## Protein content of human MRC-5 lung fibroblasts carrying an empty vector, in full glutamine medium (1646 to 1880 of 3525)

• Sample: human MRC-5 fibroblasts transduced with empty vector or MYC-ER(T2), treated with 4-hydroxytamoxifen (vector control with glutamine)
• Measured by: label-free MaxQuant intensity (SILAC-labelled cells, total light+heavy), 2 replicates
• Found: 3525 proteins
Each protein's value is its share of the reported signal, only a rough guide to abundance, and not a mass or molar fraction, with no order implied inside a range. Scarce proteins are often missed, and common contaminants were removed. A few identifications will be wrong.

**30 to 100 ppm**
• AASDHPPT (L-aminoadipate-semialdehyde dehydrogenase-phosphopantetheinyl transferase)
• ACACA (Acetyl-CoA carboxylase 1)
• AHCTF1 (Protein ELYS)
• AHCYL1/AHCYL2 (S-adenosylhomocysteine hydrolase-like protein 1)
• AP1G1 (AP-1 complex subunit gamma-1)
• ARHGEF10 (Rho guanine nucleotide exchange factor 10)
• ASCC3 (Activating signal cointegrator 1 complex subunit 3)
• ATOX1 (Copper transport protein ATOX1)
• BLVRA (Biliverdin reductase A)
• CAVIN3 (Caveolae-associated protein 3)
• COX20 (Cytochrome c oxidase assembly protein COX20, mitochondrial)
• CTBP1 (C-terminal-binding protein 1)
• DCK (Deoxycytidine kinase)
• DNAJC7 (DnaJ homolog subfamily C member 7)
• DPM1 (Dolichol-phosphate mannosyltransferase subunit 1)
• EMC1 (ER membrane protein complex subunit 1)
• FADS1 (Acyl-CoA (8-3)-desaturase)
• GAR1 (H/ACA ribonucleoprotein complex subunit 1)
• GGH (Gamma-glutamyl hydrolase)
• GNA11 (Guanine nucleotide-binding protein subunit alpha-11)
• HNRNPLL (Heterogeneous nuclear ribonucleoprotein L-like)
• LAMA1 (Laminin subunit alpha-1)
• MAD2L1 (Mitotic spindle assembly checkpoint protein MAD2A)
• MAP3K20 (Mitogen-activated protein kinase kinase kinase 20)
• MOB1B (MOB kinase activator 1B)
• MTA1 (Metastasis-associated protein MTA1)
• NAB2/NAB1 (NGFI-A-binding protein 2)
• NAXE (NAD(P)H-hydrate epimerase)
• NDUFA12 (NADH dehydrogenase [ubiquinone] 1 alpha subcomplex subunit 12)
• NHLRC2 (NHL repeat-containing protein 2)
• NOC4L (Nucleolar complex protein 4 homolog)
• NRBP1 (Nuclear receptor-binding protein)
• OCIAD1 (OCIA domain-containing protein 1)
• OSBP (Oxysterol-binding protein 1)
• OSBPL3 (Oxysterol-binding protein-related protein 3)
• P3H1 (Prolyl 3-hydroxylase 1)
• PACSIN2 (Protein kinase C and casein kinase substrate in neurons protein 2)
• PITPNA (Phosphatidylinositol transfer protein alpha isoform)
• PPP1R18 (Phostensin)
• PSMD10 (26S proteasome non-ATPase regulatory subunit 10)
• PTPN12 (Tyrosine-protein phosphatase non-receptor type 12)
• RAC2/RAC3 (Ras-related C3 botulinum toxin substrate 2)
• RBM4/RBM4B (RNA-binding protein 4)
• RCC2 (Protein RCC2)
• SCAMP3 (Secretory carrier-associated membrane protein 3)
• SDAD1 (Protein SDA1 homolog)
• SETD7 (Histone-lysine N-methyltransferase SETD7)
• STOML2 (Stomatin-like protein 2, mitochondrial)
• TMX3 (Protein disulfide-isomerase TMX3)
• TP53BP1 (TP53-binding protein 1)
• TRIP12 (E3 ubiquitin-protein ligase TRIP12)
• TRIP13 (Pachytene checkpoint protein 2 homolog)
• TRMT6 (tRNA (adenine(58)-N(1))-methyltransferase non-catalytic subunit TRM6)
• TUBB2A/TUBB2B (Tubulin beta-2A chain)
• TXNDC17 (Thioredoxin domain-containing protein 17)
• UBASH3B (Ubiquitin-associated and SH3 domain-containing protein B)
• UBXN4 (UBX domain-containing protein 4)
• USP39 (Ubiquitin carboxyl-terminal hydrolase 39)
• WBP11 (WW domain-binding protein 11)

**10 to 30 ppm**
• AAK1 (AP2-associated protein kinase 1)
• ABLIM3 (Actin-binding LIM protein 3)
• ACOX1 (Peroxisomal acyl-coenzyme A oxidase 1)
• ACTR10 (Actin-related protein 10)
• AGFG1 (Arf-GAP domain and FG repeat-containing protein 1)
• ALDH18A1 (Delta-1-pyrroline-5-carboxylate synthase)
• ALDH1B1 (Aldehyde dehydrogenase X, mitochondrial)
• ALDH2 (Aldehyde dehydrogenase, mitochondrial)
• ALG2 (Alpha-1,3/1,6-mannosyltransferase ALG2)
• ANPEP (Aminopeptidase N)
• ARHGEF2 (Rho guanine nucleotide exchange factor 2)
• ARL6IP4 (ADP-ribosylation factor-like protein 6-interacting protein 4)
• ARMT1 (Damage-control phosphatase ARMT1)
• ASH2L (Set1/Ash2 histone methyltransferase complex subunit ASH2)
• ATAD3B (ATPase family AAA domain-containing protein 3B)
• BACC1 (BPTF-associated chromatin complex component 1)
• BUD31 (Protein BUD31 homolog)
• CAVIN2 (Caveolae-associated protein 2)
• CCDC25 (Coiled-coil domain-containing protein 25)
• CCDC86 (Coiled-coil domain-containing protein 86)
• CD81 (CD81 antigen)
• CHAF1A (Chromatin assembly factor 1 subunit A)
• CLUH (Clustered mitochondria protein homolog)
• CNOT9 (CCR4-NOT transcription complex subunit 9)
• COG3 (Conserved oligomeric Golgi complex subunit 3)
• COL1A2 (Collagen alpha-2(I) chain)
• COPS7A (COP9 signalosome complex subunit 7a)
• CSTF2 (Cleavage stimulation factor subunit 2)
• CTSL (Procathepsin L)
• CUL3 (Cullin-3)
• DCAF13 (DDB1- and CUL4-associated factor 13)
• DCTN5 (Dynactin subunit 5)
• DCUN1D5 (DCN1-like protein 5)
• DNAJC10 (DnaJ homolog subfamily C member 10)
• DPCD (Protein DPCD)
• EBNA1BP2 (Probable rRNA-processing protein EBP2)
• ELAC2 (Zinc phosphodiesterase ELAC protein 2)
• ELP1 (Elongator complex protein 1)
• EMC2 (ER membrane protein complex subunit 2)
• EMC3 (ER membrane protein complex subunit 3)
• EMD (Emerin)
• ERBIN (Erbin)
• ESF1 (ESF1 homolog)
• ESYT2 (Extended synaptotagmin-2)
• EXOC2 (Exocyst complex component 2)
• EXOC5 (Exocyst complex component 5)
• EXOSC2 (Exosome complex component RRP4)
• EXOSC8 (Exosome complex component RRP43)
• F3 (Tissue factor)
• FAM120A (Constitutive coactivator of PPAR-gamma-like protein 1)
• FAM98B (Protein FAM98B)
• FANCI (Fanconi anemia group I protein)
• FTO (Alpha-ketoglutarate-dependent dioxygenase FTO)
• GABARAPL2 (Gamma-aminobutyric acid receptor-associated protein-like 2)
• GAK (Cyclin-G-associated kinase)
• GLMN (Glomulin)
• GMFB (Glia maturation factor beta)
• GRHPR (Glyoxylate reductase/hydroxypyruvate reductase)
• GTF3C3 (General transcription factor 3C polypeptide 3)
• HMGA2 (High mobility group protein HMGI-C)
• HNRNPH2 (Heterogeneous nuclear ribonucleoprotein H2)
• IDI1 (Isopentenyl-diphosphate Delta-isomerase 1)
• ILVBL (2-hydroxyacyl-CoA lyase 2)
• IPO4 (Importin-4)
• KANK2 (KN motif and ankyrin repeat domain-containing protein 2)
• LARP7 (La-related protein 7)
• LIMS1 (LIM and senescent cell antigen-like-containing domain protein 1)
• LSM12 (Protein LSM12)
• LSM14B (Protein LSM14 homolog B)
• LSM4 (U6 snRNA-associated Sm-like protein LSm4)
• MAP1S (Microtubule-associated protein 1S)
• MAP2K4 (Dual specificity mitogen-activated protein kinase kinase 4)
• MAPK3 (Mitogen-activated protein kinase 3)
• MAPK8 (Mitogen-activated protein kinase 8)
• MAPK9 (Mitogen-activated protein kinase 9)
• MEAK7 (MTOR-associated protein MEAK7)
• MEMO1 (Protein MEMO1)
• METAP2 (Methionine aminopeptidase 2)
• MFN1 (Mitofusin-1)
• MIA3 (Transport and Golgi organization protein 1 homolog)
• MRI1 (Methylthioribose-1-phosphate isomerase)
• MTX2 (Metaxin-2)
• MYEF2 (Myelin expression factor 2)
• MYO18A (Unconventional myosin-XVIIIa)
• NCAPH (Condensin complex subunit 2)
• NDUFS1 (NADH-ubiquinone oxidoreductase 75 kDa subunit, mitochondrial)
• NDUFS5 (NADH dehydrogenase [ubiquinone] iron-sulfur protein 5)
• NELFE (Negative elongation factor E)
• NENF (Neudesin)
• NF2 (Merlin)
• NIBAN1 (Protein Niban 1)
• NIT2 (Omega-amidase NIT2)
• NOL10 (Nucleolar protein 10)
• NUDT1 (Oxidized purine nucleoside triphosphate hydrolase)
• NUP58 (Nucleoporin p58/p45)
• PALS1 (Protein PALS1)
• PAPOLA (Poly(A) polymerase alpha)
• PDE5A (cGMP-specific 3',5'-cyclic phosphodiesterase)
• PELO (Protein pelota homolog)
• PEX14 (Peroxisomal membrane protein PEX14)
• PLBD2 (Putative phospholipase B-like 2)
• PMM2 (Phosphomannomutase 2)
• POLD1 (DNA polymerase delta catalytic subunit)
• PPID (Peptidyl-prolyl cis-trans isomerase D)
• PPP4C (Serine/threonine-protein phosphatase 4 catalytic subunit)
• PRIM1 (DNA primase small subunit)
• PRPF4 (U4/U6 small nuclear ribonucleoprotein Prp4)
• PRPSAP1 (Phosphoribosyl pyrophosphate synthase-associated protein 1)
• PTGES2 (Prostaglandin E synthase 2)
• PTP4A2/PTP4A1 (Protein tyrosine phosphatase type IVA 2)
• PURB (Transcriptional regulator protein Pur-beta)
• PWP1 (Periodic tryptophan protein 1 homolog)
• RAB5B (Ras-related protein Rab-5B)
• RAD21 (Double-strand-break repair protein rad21 homolog)
• RAE1 (mRNA export factor RAE1)
• RASA3 (Ras GTPase-activating protein 3)
• RB1 (Retinoblastoma-associated protein)
• RBM28 (RNA-binding protein 28)
• RBMS1 (RNA-binding motif, single-stranded-interacting protein 1)
• RCOR1/RCOR3 (REST corepressor 1)
• RFC5 (Replication factor C subunit 5)
• RHOC (Rho-related GTP-binding protein RhoC)
• RRAS2 (Ras-related protein R-Ras2)
• RTF1 (RNA polymerase-associated protein RTF1 homolog)
• RTL8A/RTL8B (Retrotransposon Gag-like protein 8A)
• SAFB2 (Scaffold attachment factor B2)
• SAR1B (Small COPII coat GTPase SAR1B)
• SCYL2 (SCY1-like protein 2)
• SEC61B (Protein transport protein Sec61 subunit beta)
• SELENBP1 (Methanethiol oxidase)
• SEMA7A (Semaphorin-7A)
• SGPL1 (Sphingosine-1-phosphate lyase 1)
• SH3BGRL (Adapter SH3BGRL)
• SKIC3 (Superkiller complex protein 3)
• SLC1A5 (Neutral amino acid transporter B(0))
• SLC25A5 (ADP/ATP translocase 2)
• SLTM (SAFB-like transcription modulator)
• SMPD4 (Sphingomyelin phosphodiesterase 4)
• SMURF2 (E3 ubiquitin-protein ligase SMURF2)
• SNAP29 (Synaptosomal-associated protein 29)
• SNRPD1 (Small nuclear ribonucleoprotein Sm D1)
• SSBP1 (Single-stranded DNA-binding protein, mitochondrial)
• SSR1 (Translocon-associated protein subunit alpha)
• STXBP3 (Syntaxin-binding protein 3)
• SUCLG2 (Succinate--CoA ligase [GDP-forming] subunit beta, mitochondrial)
• SUMO1 (Small ubiquitin-related modifier 1)
• SVIL (Supervillin)
• SYNJ2 (Synaptojanin-2)
• TACC3 (Transforming acidic coiled-coil-containing protein 3)
• TES (Testin)
• THUMPD1 (THUMP domain-containing protein 1)
• TLE1/TLE4 (Transducin-like enhancer protein 1)
• TNC (Tenascin)
• TRAPPC2B/TRAPPC2 (Trafficking protein particle complex subunit 2B)
• TRIM16 (Tripartite motif-containing protein 16)
• TUBGCP2 (Gamma-tubulin complex component 2)
• TXNDC9 (Thioredoxin domain-containing protein 9)
• TYMS (Thymidylate synthase)
• UBA3 (NEDD8-activating enzyme E1 catalytic subunit)
• UBA5 (Ubiquitin-like modifier-activating enzyme 5)
• UBE2H (Ubiquitin-conjugating enzyme E2 H)
• UBE2Z (Ubiquitin-conjugating enzyme E2 Z)
• UBL5 (Ubiquitin-like protein 5)
• UQCR11 (Cytochrome b-c1 complex subunit 10)
• UTP14A (U3 small nucleolar RNA-associated protein 14 homolog A)
• UTP6 (U3 small nucleolar RNA-associated protein 6 homolog)
• VPS26C (Vacuolar protein sorting-associated protein 26C)
• VPS29 (Vacuolar protein sorting-associated protein 29)
• VRK2 (Serine/threonine-protein kinase VRK2)
• WASF2 (Actin-binding protein WASF2)
• WASH6P/WASH3P/WASH2P/… (WAS protein family homolog 6)
• WASHC5 (WASH complex subunit 5)
• WDFY1 (WD repeat and FYVE domain-containing protein 1)
• XAB2 (Pre-mRNA-splicing factor SYF1)
• YTHDF3 (YTH domain-containing family protein 3)
• ZNF281 (Zinc finger protein 281)